Title: Cytosolic proteins of human A549 cells infected with influenza A/Puerto Rico/8/1934 (H1N1)

Human A549 lung epithelial cells were infected in vitro with the laboratory influenza A strain A/Puerto Rico/8/1934 (PR8, H1N1). The cytosolic fraction was then isolated by hypotonic lysis and differential centrifugation. The study searched its data against both human and influenza protein sequences, so viral proteins made in the infected cells can be detected alongside host proteins.

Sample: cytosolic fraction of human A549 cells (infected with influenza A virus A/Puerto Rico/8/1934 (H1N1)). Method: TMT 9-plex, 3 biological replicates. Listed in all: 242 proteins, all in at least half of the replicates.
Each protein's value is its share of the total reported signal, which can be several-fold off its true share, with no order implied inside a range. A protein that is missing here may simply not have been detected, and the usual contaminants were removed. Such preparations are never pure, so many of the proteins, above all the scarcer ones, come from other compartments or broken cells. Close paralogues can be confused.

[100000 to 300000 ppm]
GAPDH (Glyceraldehyde-3-phosphate dehydrogenase).

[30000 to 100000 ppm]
ALDH1A1 (Aldehyde dehydrogenase 1A1); ENO1 (Alpha-enolase); LDHA (L-lactate dehydrogenase A chain); PKM (Pyruvate kinase PKM).

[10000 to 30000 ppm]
AKR1B1 (Aldo-keto reductase family 1 member B1); AKR1B10 (Aldo-keto reductase family 1 member B10); AKR1C2 (Aldo-keto reductase family 1 member C2); AKR1C3 (Aldo-keto reductase family 1 member C3); ALDOA (Fructose-bisphosphate aldolase A); ANXA1 (Annexin A1); ANXA2 (Annexin A2); CALM3 (Calmodulin-3); EEF1A1 (Elongation factor 1-alpha 1); EEF2 (Elongation factor 2); G6PD (Glucose-6-phosphate 1-dehydrogenase); HSP90AB1 (Heat shock protein HSP 90-beta); HSPA8 (Heat shock cognate 71 kDa protein); LDHB (L-lactate dehydrogenase B chain); PPIA (Peptidyl-prolyl cis-trans isomerase A); PRDX1 (Peroxiredoxin-1); TKT (Transketolase); TPI1 (Triosephosphate isomerase); TUBA1B (Tubulin alpha-1B chain); UGDH (UDP-glucose 6-dehydrogenase); YWHAG (14-3-3 protein gamma).

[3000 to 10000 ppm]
ACLY (ATP-citrate synthase); ACTG2 (Actin, gamma-enteric smooth muscle); ALDH3A1 (Aldehyde dehydrogenase, dimeric NADP-preferring); ANXA4 (Annexin A4); ANXA5 (Annexin A5); CCT4 (T-complex protein 1 subunit delta); EEF1G (Elongation factor 1-gamma); FLNA (Filamin-A); FLNB (Filamin-B); GPI (Glucose-6-phosphate isomerase); HNRNPA2B1 (Heterogeneous nuclear ribonucleoproteins A2/B1); HNRNPL (Heterogeneous nuclear ribonucleoprotein L).
HSPA1B (Heat shock 70 kDa protein 1B); MDH1 (Malate dehydrogenase, cytoplasmic); MYL6 (Myosin light polypeptide 6); NP (Nucleoprotein) from Influenza A virus; NPM1 (Nucleophosmin); NQO1 (NAD(P)H dehydrogenase [quinone] 1); PEBP1 (Phosphatidylethanolamine-binding protein 1); PFN1 (Profilin-1); PGD (6-phosphogluconate dehydrogenase, decarboxylating); PGK1 (Phosphoglycerate kinase 1); PTGR1 (Prostaglandin reductase 1); PTMA (Prothymosin alpha).
PTMS (Parathymosin); RACK1 (Small ribosomal subunit protein RACK1); RPS3A (Small ribosomal subunit protein eS1); S100A6 (Protein S100-A6); TALDO1 (Transaldolase); TGM2 (Protein-glutamine gamma-glutamyltransferase 2); TMSB4X (Thymosin beta-4); TPM3 (Tropomyosin alpha-3 chain); TUBB (Tubulin beta chain); UBA52 (Ubiquitin-ribosomal protein eL40 fusion protein); UCHL1 (Ubiquitin carboxyl-terminal hydrolase isozyme L1).

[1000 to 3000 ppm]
ACTN4 (Alpha-actinin-4); AHNAK2 (Protein AHNAK2); ATIC (Bifunctional purine biosynthesis protein ATIC); CCT2 (T-complex protein 1 subunit beta); CCT7 (T-complex protein 1 subunit eta); CCT8 (T-complex protein 1 subunit theta); CFL1 (Cofilin-1); DPYSL2 (Dihydropyrimidinase-related protein 2); EIF5A (Eukaryotic translation initiation factor 5A-1); EZR (Ezrin); FASN (Fatty acid synthase).
H2BC21 (Histone H2B type 2-E); HDGF (Hepatoma-derived growth factor); HMGN2 (Non-histone chromosomal protein HMG-17); HNRNPAB (Heterogeneous nuclear ribonucleoprotein A/B); HNRNPDL (Heterogeneous nuclear ribonucleoprotein D-like); HNRNPK (Heterogeneous nuclear ribonucleoprotein K); HSP90AA1 (Heat shock protein HSP 90-alpha); HSPB1 (Heat shock protein beta-1); IDH1 (Isocitrate dehydrogenase [NADP] cytoplasmic); IGF2BP1 (Insulin-like growth factor 2 mRNA-binding protein 1); KRT8 (Keratin, type II cytoskeletal 8).
LASP1 (LIM and SH3 domain protein 1); MSN (Moesin); MYH9 (Myosin-9); NME1 (Nucleoside diphosphate kinase A); NS (Non-structural protein 1) from Influenza A virus; PARK7 (Parkinson disease protein 7); PCBP2 (Poly(rC)-binding protein 2); PCNA (Proliferating cell nuclear antigen); PFDN2 (Prefoldin subunit 2); PGAM1 (Phosphoglycerate mutase 1); PSMA6 (Proteasome subunit alpha type-6).
PSMC3 (26S proteasome regulatory subunit 6A); PTBP1 (Polypyrimidine tract-binding protein 1); RBM3 (RNA-binding protein 3); RPS3 (Small ribosomal subunit protein uS3); S100A11 (Protein S100-A11); SFN (14-3-3 protein sigma); SOD1 (Superoxide dismutase [Cu-Zn]); SRSF1 (Serine/arginine-rich splicing factor 1); SSB (Lupus La protein); TMSB10 (Thymosin beta-10); TUBB3 (Tubulin beta-3 chain).
TXN (Thioredoxin); TXNRD1 (Thioredoxin reductase 1, cytoplasmic); VCL (Vinculin); XRCC5 (X-ray repair cross-complementing protein 5); YWHAZ (14-3-3 protein zeta/delta).

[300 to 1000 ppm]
ACTN1 (Alpha-actinin-1); ANXA11 (Annexin A11); APEX1 (DNA repair nuclease/redox regulator APEX1); BLVRB (Flavin reductase (NADPH)); CAST (Calpastatin); CBR1 (Carbonyl reductase [NADPH] 1); CCT3 (T-complex protein 1 subunit gamma); CNBP (CCHC-type zinc finger nucleic acid binding protein); CPLX2 (Complexin-2); CSDE1 (Cold shock domain-containing protein E1); DHX9 (ATP-dependent RNA helicase A); DYNC1H1 (Cytoplasmic dynein 1 heavy chain 1); EEF1D (Elongation factor 1-delta); EIF2S3 (Eukaryotic translation initiation factor 2 subunit 3); EIF4B (Eukaryotic translation initiation factor 4B); FKBP4 (Peptidyl-prolyl cis-trans isomerase FKBP4); FUBP1 (Far upstream element-binding protein 1); GSTP1 (Glutathione S-transferase P); HMGA1 (High mobility group protein HMG-I/HMG-Y); HNRNPD (Heterogeneous nuclear ribonucleoprotein D0); HNRNPH1 (Heterogeneous nuclear ribonucleoprotein H); HSP90B1 (Endoplasmin); HSPA4 (Heat shock 70 kDa protein 4); IGF2BP3 (Insulin-like growth factor 2 mRNA-binding protein 3); KHSRP (Far upstream element-binding protein 2); MT2A (Metallothionein-2); NAP1L4 (Nucleosome assembly protein 1-like 4); NPEPPS (Puromycin-sensitive aminopeptidase); OSBP (Oxysterol-binding protein 1).
PABPC1 (Polyadenylate-binding protein 1); PAICS (Bifunctional phosphoribosylaminoimidazole carboxylase/phosphoribosylaminoimidazole succinocarboxamide synthetase); PFAS (Phosphoribosylformylglycinamidine synthase); PLIN3 (Perilipin-3); PPP2R1A (Serine/threonine-protein phosphatase 2A 65 kDa regulatory subunit A alpha isoform); PRDX5 (Peroxiredoxin-5, mitochondrial); PRDX6 (Peroxiredoxin-6); PSMA1 (Proteasome subunit alpha type-1); PSMB6 (Proteasome subunit beta type-6); PSMD12 (26S proteasome non-ATPase regulatory subunit 12); RPL10A (Large ribosomal subunit protein uL1); RPS14 (Small ribosomal subunit protein uS11); RPS5 (Small ribosomal subunit protein uS7); SERBP1 (SERPINE1 mRNA-binding protein 1); TAGLN2 (Transgelin-2); TBCB (Tubulin-folding cofactor B); TCEA1 (Transcription elongation factor A protein 1); TLN1 (Talin-1); TPM4 (Tropomyosin alpha-4 chain); TRIM28 (Transcription intermediary factor 1-beta); UBA1 (Ubiquitin-like modifier-activating enzyme 1); UBE2NL (Putative ubiquitin-conjugating enzyme E2 N-like); VCP (Transitional endoplasmic reticulum ATPase); YWHAB (14-3-3 protein beta/alpha); YWHAE (14-3-3 protein epsilon); YWHAQ (14-3-3 protein theta).

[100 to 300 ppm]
AGFG1 (Arf-GAP domain and FG repeat-containing protein 1); ALDOC (Fructose-bisphosphate aldolase C); BASP1 (Brain acid soluble protein 1); CIRBP (Cold-inducible RNA-binding protein); CLTC (Clathrin heavy chain 1); COTL1 (Coactosin-like protein); CRKL (Crk-like protein); DDB1 (DNA damage-binding protein 1).
EIF3B (Eukaryotic translation initiation factor 3 subunit B); EIF3CL (Eukaryotic translation initiation factor 3 subunit C-like protein); GALE (UDP-glucose 4-epimerase); GPHN (Gephyrin); GSN (Gelsolin); H2AX (Histone H2AX); HNRNPC (Heterogeneous nuclear ribonucleoproteins C1/C2); HNRNPUL1 (Heterogeneous nuclear ribonucleoprotein U-like protein 1).
HPCA (Neuron-specific calcium-binding protein hippocalcin); LSM12 (Protein LSM12); MCM7 (DNA replication licensing factor MCM7); NRBP1 (Nuclear receptor-binding protein); PCBP1 (Poly(rC)-binding protein 1); PDIA4 (Protein disulfide-isomerase A4); PLEC (Plectin); PPM1G (Protein phosphatase 1G).
PSMD3 (26S proteasome non-ATPase regulatory subunit 3); PUF60 (Poly(U)-binding-splicing factor PUF60); PYM1 (Partner of Y14 and mago); RBMX (RNA-binding motif protein, X chromosome); RNH1 (Ribonuclease inhibitor); SF3A2 (Splicing factor 3A subunit 2); SORD (Sorbitol dehydrogenase); STMN1 (Stathmin).
SUPT5H (Transcription elongation factor SPT5); TARS1 (Threonine--tRNA ligase 1, cytoplasmic); TPM1 (Tropomyosin alpha-1 chain); VBP1 (Prefoldin subunit 3); XPO5 (Exportin-5); XPO7 (Exportin-7); ZYX (Zyxin).

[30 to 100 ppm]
AKAP12 (A-kinase anchor protein 12); BAG3 (BAG family molecular chaperone regulator 3); CCAR2 (Cell cycle and apoptosis regulator protein 2); CUL4B (Cullin-4B); DNPH1 (5-hydroxymethyl-dUMP N-hydrolase); DYNC1I2 (Cytoplasmic dynein 1 intermediate chain 2); ENO2 (Gamma-enolase); HNRNPA1 (Heterogeneous nuclear ribonucleoprotein A1); HUWE1 (E3 ubiquitin-protein ligase HUWE1).
KIF5B (Kinesin-1 heavy chain); MAP4 (Microtubule-associated protein 4); NASP (Nuclear autoantigenic sperm protein); PRPSAP2 (Phosphoribosyl pyrophosphate synthase-associated protein 2); PSME3 (Proteasome activator complex subunit 3); RPL31 (Large ribosomal subunit protein eL31); RPS9 (Small ribosomal subunit protein uS4); SF3B2 (Splicing factor 3B subunit 2); SGTA (Small glutamine-rich tetratricopeptide repeat-containing protein alpha).
SP1 (Transcription factor Sp1); TAF15 (TATA-binding protein-associated factor 2N); TIA1 (Cytotoxic granule associated RNA binding protein TIA1); TJP1 (Tight junction protein 1); TRMT1 (tRNA (guanine(26)-N(2))-dimethyltransferase); USP9X (Ubiquitin carboxyl-terminal hydrolase 9X); VPS4A (Vacuolar protein sorting-associated protein 4A); YBX1 (Y-box-binding protein 1).

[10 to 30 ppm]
EIF3A (Eukaryotic translation initiation factor 3 subunit A); EPB41L1 (Band 4.1-like protein 1); EPB41L2 (Band 4.1-like protein 2); HMGA2 (High mobility group protein HMGI-C); NAA10 (N-alpha-acetyltransferase 10); OGFR (Opioid growth factor receptor); PABPC4 (Polyadenylate-binding protein 4); PPP6R1 (Serine/threonine-protein phosphatase 6 regulatory subunit 1); TIMELESS (Protein timeless homolog); TUBA1C (Tubulin alpha-1C chain).
YWHAH (14-3-3 protein eta).

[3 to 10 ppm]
MARCKSL1 (MARCKS-related protein).

The viral nucleoprotein (NP) ranks among the more abundant cytosolic proteins, alongside host glycolytic enzymes and chaperones. NP coats the viral RNA genome and shuttles between the nucleus and the cytoplasm during infection. Apart from NP, the leading host proteins resemble those of uninfected A549 cytosol.